Protein DOA1 (DOA1), Saccharomyces cerevisiae [P36037]

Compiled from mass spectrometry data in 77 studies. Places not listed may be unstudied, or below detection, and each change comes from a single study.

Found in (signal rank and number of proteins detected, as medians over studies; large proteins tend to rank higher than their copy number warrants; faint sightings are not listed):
- cultured cells | rank 1000 of 3200 (74 studies, middle half 920 to 1400)
- meiotic cells | rank 1000 of 2600 (1 study)
- colonies | rank 1000 of 2500 (1 study)

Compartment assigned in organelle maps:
- cytosol | yeast cells

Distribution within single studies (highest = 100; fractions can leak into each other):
- fractions of cultured cells: whole 100, crude membranes 26, ER membranes, Rtn1 immunoisolation 16, carbonate-washed membranes 8
- fractions of cultured cells: cytosol 100, 6,000 g pellet 29, 3,000 g pellet 28, 1,000 g pellet 26, down to 78,000 g pellet 2

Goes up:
- Saccharomyces cerevisiae bioethanol strain Ethanol Red grown in anaerobic glucose-limited chemostats; 12 °C vs 30 °C: 4.1-fold (n=3)
- Saccharomyces cerevisiae cells; 42 °C for 60 min vs 25 °C, Hsf1-depleted Msn2/4-deleted cells: 1.9-fold (n=3)
- clarified lysate of Saccharomyces cerevisiae BY4742 cells from log-phase culture; desiccated and rehydrated soluble fraction vs total lysate: 1.7-fold (n=3)

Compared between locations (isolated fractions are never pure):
- Saccharomyces cerevisiae cells expressing Elo3 bait grown in SCD complete medium; Elo3-isolated ER membranes vs whole cell lysate: 1.4-fold lower (n=3)
- Saccharomyces cerevisiae cells expressing Rtn1 bait grown in SCD complete medium; Rtn1-isolated ER membranes vs whole cell lysate: 1.7-fold lower (n=3)

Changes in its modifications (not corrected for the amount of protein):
- S457 phosphorylation (P36037): Saccharomyces cerevisiae cells grown in synthetic dextrose complete medium; rim15 deletion vs wild type, both treated with rapamycin for 1 h: 2.1-fold higher (n=3)